Interferon-γ treatment of human MD55A3 melanoma cells: proteome changes [1-119 of 238]

Human MD55A3 melanoma cells carrying a GFP-based frameshift reporter were exposed to interferon-γ for two days or left untreated. Interferon-γ is the cytokine released by activated T cells. It switches on antigen-presentation genes and the tryptophan-degrading enzyme IDO1, so prolonged exposure starves cells of tryptophan and stresses protein synthesis. Proteomes were fractionated at high pH and measured label-free.

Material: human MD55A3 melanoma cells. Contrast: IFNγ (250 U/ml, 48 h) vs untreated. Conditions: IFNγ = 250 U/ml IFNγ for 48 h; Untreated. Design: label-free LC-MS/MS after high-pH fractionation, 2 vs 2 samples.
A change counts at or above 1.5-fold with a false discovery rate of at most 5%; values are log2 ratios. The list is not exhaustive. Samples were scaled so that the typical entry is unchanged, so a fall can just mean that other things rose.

Of 6814 proteins compared, 97 were higher and 141 lower in “IFNγ” than in “Untreated”.

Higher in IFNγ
Calmodulin-regulated spectrin-associated protein 1 (CAMSAP1): +6.9, 2/2 agree, q=0.004; Guanylate-binding protein 2 (GBP2): +6.5, 2/2 agree, q=0.0004; Apolipoprotein L3 (APOL3): +5.8, 2/2 agree, q=0.01; Guanylate-binding protein 1 (GBP1): +5.7, 2/2 agree, q=0.0004; HLA class II histocompatibility antigen, DQ beta 1 chain (HLA-DQB1): +5.2, 2/2 agree, q=0.01; Interferon-stimulated gene 20 kDa protein (ISG20): +4.8, 2/2 agree, q=0.006; Probable ribonuclease ZC3H12C (ZC3H12C): +4.8, 2/2 agree, q=0.03; Guanylate-binding protein 4 (GBP4): +4.4, 2/2 agree, q=0.008; E3 ubiquitin-protein ligase DTX3L (DTX3L): +4.4, 2/2 agree, q=0.005.
Versican core protein (VCAN): +4.2, 2/2 agree, q=0.03; EF-hand domain-containing protein D1 (EFHD1): +4.0, 2/2 agree, q=0.03; Transcriptional and immune response regulator (TCIM): +4.0, 2/2 agree, q=0.04; GTP-binding protein GEM (GEM): +3.7, 2/2 agree, q=0.02; Interferon-induced helicase C domain-containing protein 1 (IFIH1): +3.6, 2/2 agree, q=0.02; Interferon-inducible protein AIM2 (AIM2): +3.5, 2/2 agree, q=0.008; Caspase-1 (CASP1): +3.4, 2/2 agree, q=0.03; UMP-CMP kinase 2, mitochondrial (CMPK2): +3.4, 2/2 agree, q=0.008; Basic leucine zipper transcriptional factor ATF-like 3 (BATF3): +3.4, 2/2 agree, q=0.04.
Tryptophan--tRNA ligase, cytoplasmic (WARS1): +3.3, 2/2 agree, q=0.006; Antigen peptide transporter 1 (TAP1): +3.3, 2/2 agree, q=0.008; Cyclic AMP-dependent transcription factor ATF-4 (ATF4): +3.2, 2/2 agree, q=0.01; Interferon-induced 35 kDa protein (IFI35): +3.2, 2/2 agree, q=0.01; Antigen peptide transporter 2 (TAP2): +3.2, 2/2 agree, q=0.006; Transcription factor JunB (JUNB): +3.2, 2/2 agree, q=0.008; Guanine nucleotide-binding protein G(I)/G(S)/G(O) subunit gamma-11 (GNG11): +3.2, 2/2 agree, q=0.03; Sal-like protein 1 (SALL1): +3.2, 2/2 agree, q=0.03; Cathepsin S (CTSS): +3.2, 2/2 agree, q=0.008.
Proteasome subunit beta type-10 (PSMB10): +3.1, 2/2 agree, q=0.005; HLA class II histocompatibility antigen, DP beta 1 chain (HLA-DPB1): +3.0, 2/2 agree, q=0.02; 2'-5'-oligoadenylate synthase 3 (OAS3): +2.9, 2/2 agree, q=0.02; E3 ubiquitin-protein ligase TRIM21 (TRIM21): +2.9, 2/2 agree, q=0.03; Syntaxin-17 (STX17): +2.9, 2/2 agree, q=0.03; Runt-related transcription factor 1 (RUNX1): +2.9, 2/2 agree, q=0.01; Transcription factor MafK (MAFK): +2.9, 2/2 agree, q=0.02; Rho guanine nucleotide exchange factor 6 (ARHGEF6): +2.8, 2/2 agree, q=0.02; Dual specificity protein kinase CLK1 (CLK1): +2.8, 2/2 agree, q=0.04.
N-myc-interactor (NMI): +2.8, 2/2 agree, q=0.01; Interferon-related developmental regulator 1 (IFRD1): +2.8, 2/2 agree, q=0.02; Interferon-induced protein with tetratricopeptide repeats 3 (IFIT3): +2.7, 2/2 agree, q=0.01.

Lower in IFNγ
DNA polymerase epsilon catalytic subunit A (POLE): -6.4, 2/2 agree, q=0.02; SPARC (SPARC): -5.9, 2/2 agree, q=0.02; Protein PIMREG (PIMREG): -5.8, 2/2 agree, q=0.01; FERM domain-containing protein 6 (FRMD6): -5.5, 2/2 agree, q=0.01; 3-hydroxy-3-methylglutaryl-coenzyme A reductase (HMGCR): -5.3, 2/2 agree, q=0.01; Protein Jumonji (JARID2): -5.1, 2/2 agree, q=0.04; FERM domain-containing protein 4B (FRMD4B): -5.0, 2/2 agree, q=0.008; Laminin subunit alpha-4 (LAMA4): -4.9, 2/2 agree, q=0.008; Ankyrin repeat and BTB/POZ domain-containing protein 2 (ABTB2): -4.5, 2/2 agree, q=0.04; Hemicentin-1 (HMCN1): -4.3, 2/2 agree, q=0.04; Kinesin-like protein KIF20A (KIF20A): -4.2, 2/2 agree, q=0.01; Ubiquitin-conjugating enzyme E2 T (UBE2T): -4.2, 2/2 agree, q=0.02; Endoglin (ENG): -4.1, 2/2 agree, q=0.04; Lipoprotein lipase (LPL): -4.1, 2/2 agree, q=0.03; Mitogen-activated protein kinase kinase kinase 6 (MAP3K6): -4.0, 2/2 agree, q=0.02; E3 ubiquitin-protein ligase TRIM11 (TRIM11): -4.0, 2/2 agree, q=0.02; Extracellular superoxide dismutase [Cu-Zn] (SOD3): -3.9, 2/2 agree, q=0.02; Spindlin interactor and repressor of chromatin-binding protein (SPINDOC): -3.8, 2/2 agree, q=0.03; Kinetochore protein NDC80 homolog (NDC80): -3.8, 2/2 agree, q=0.01; DNA-binding protein inhibitor ID-1 (ID1): -3.7, 2/2 agree, q=0.02; Extracellular matrix protein 1 (ECM1): -3.7, 2/2 agree, q=0.01; LIX1-like protein (LIX1L): -3.7, 2/2 agree, q=0.03; Integrin alpha-11 (ITGA11): -3.6, 2/2 agree, q=0.02; Clusterin-associated protein 1 (CLUAP1): -3.6, 2/2 agree, q=0.04; DNA replication factor Cdt1 (CDT1): -3.5, 2/2 agree, q=0.03; Melanoma-associated antigen D1 (MAGED1): -3.5, 2/2 agree, q=0.02; Amyloid-beta precursor protein (APP): -3.4, 2/2 agree, q=0.008; Extracellular serine/threonine protein kinase FAM20C (FAM20C): -3.3, 2/2 agree, q=0.03; Histone deacetylase 9 (HDAC9): -3.2, 2/2 agree, q=0.04; Collagen alpha-2(VI) chain (COL6A2): -3.2, 2/2 agree, q=0.02.
Cell division cycle protein 20 homolog (CDC20): -3.1, 2/2 agree, q=0.01; Denticleless protein homolog (DTL): -3.1, 2/2 agree, q=0.02; Programmed cell death protein 4 (PDCD4): -3.1, 2/2 agree, q=0.04; Lysyl oxidase homolog 3 (LOXL3): -3.1, 2/2 agree, q=0.02; Integrin alpha-4 (ITGA4): -3.1, 2/2 agree, q=0.02; Basement membrane-specific heparan sulfate proteoglycan core protein (HSPG2): -3.0, 2/2 agree, q=0.008; E3 ubiquitin-protein ligase Praja-2 (PJA2): -2.9, 2/2 agree, q=0.03; Tricarboxylate transport protein, mitochondrial (SLC25A1): -2.9, 2/2 agree, q=0.02; Laminin subunit beta-2 (LAMB2): -2.8, 2/2 agree, q=0.01; Ribonucleoside-diphosphate reductase large subunit (RRM1): -2.7, 2/2 agree, q=0.04.

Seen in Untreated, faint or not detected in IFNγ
Nephrocystin-4 (NPHP4): 2/2 replicates; Trichoplein keratin filament-binding protein (TCHP): 2/2 replicates; Suppressor APC domain-containing protein 2 (SAPCD2): 2/2 replicates; Biglycan (BGN): 2/2 replicates; Discoidin domain-containing receptor 2 (DDR2): 2/2 replicates; Ubiquitin carboxyl-terminal hydrolase 1 (USP1): 2/2 replicates; Spermatogenesis-associated protein 13 (A0A0A0MRY4): 2/2 replicates; Acyl-CoA (8-3)-desaturase (FADS1): 2/2 replicates; DNA repair protein RAD51 homolog 1 (RAD51): 2/2 replicates; Melanoma-derived growth regulatory protein (MIA): 2/2 replicates; Ephrin type-A receptor 3 (EPHA3): 2/2 replicates; Cullin-9 (CUL9): 2/2 replicates; Endoplasmic reticulum membrane sensor NFE2L1 (NFE2L1): 2/2 replicates; Non-receptor tyrosine-protein kinase TYK2 (TYK2): 2/2 replicates; ATP-binding cassette sub-family A member 2 (ABCA2): 2/2 replicates; Inter-alpha-trypsin inhibitor heavy chain H5 (ITIH5): 2/2 replicates; Prenylcysteine oxidase 1 (PCYOX1): 2/2 replicates.
Fas apoptotic inhibitory molecule 1 (FAIM): 2/2 replicates; MAP7 domain-containing protein 2 (MAP7D2): 2/2 replicates; 2-oxoglutarate and iron-dependent oxygenase domain-containing protein 3 (OGFOD3): 2/2 replicates; Kelch-like protein 36 (KLHL36): 2/2 replicates; Neuropilin-2 (NRP2): 2/2 replicates; BBSome complex member BBS2 (BBS2): 2/2 replicates; 3',5'-cyclic-AMP phosphodiesterase 4A (PDE4A): 2/2 replicates; UPF0500 protein C1orf216 (C1orf216): 2/2 replicates; Phospholipase D1 (PLD1): 2/2 replicates; Phytanoyl-CoA dioxygenase, peroxisomal (PHYH): 2/2 replicates; Glypican-1 (GPC1): 2/2 replicates; DnaJ homolog subfamily C member 12 (DNAJC12): 2/2 replicates; Dual specificity protein phosphatase 9 (DUSP9): 2/2 replicates; Putative monooxygenase p33MONOX (KIAA1191): 2/2 replicates; Laminin subunit beta-3 (LAMB3): 2/2 replicates; Scavenger receptor class B member 1 (SCARB1): 2/2 replicates; Protein FAM216A (FAM216A): 2/2 replicates.
Serine/threonine-protein kinase N3 (PKN3): 2/2 replicates; Low-density lipoprotein receptor-related protein 11 (LRP11): 2/2 replicates; Tumor necrosis factor receptor superfamily member 1A (TNFRSF1A): 2/2 replicates; Uncharacterized protein C14orf119 (C14orf119): 2/2 replicates; ETS translocation variant 5 (ETV5): 2/2 replicates; Leucine-rich repeat transmembrane protein FLRT2 (FLRT2): 2/2 replicates.

Many of the increases are interferon-induced proteins: guanylate-binding proteins GBP1, GBP2 and GBP4, APOL3, ISG20, the peptide transporters TAP1 and TAP2, the immunoproteasome subunit PSMB10, HLA-DQB1 and the tryptophanyl-tRNA synthetase WARS1. ATF4, a stress factor translated more when amino acids run short, also rises. The decreases include DNA replication and mitosis proteins (POLE, CDT1, NDC80, KIF20A) and extracellular matrix components (SPARC, laminins, COL6A1), pointing to slower growth. RAD51 was detected only in untreated cells.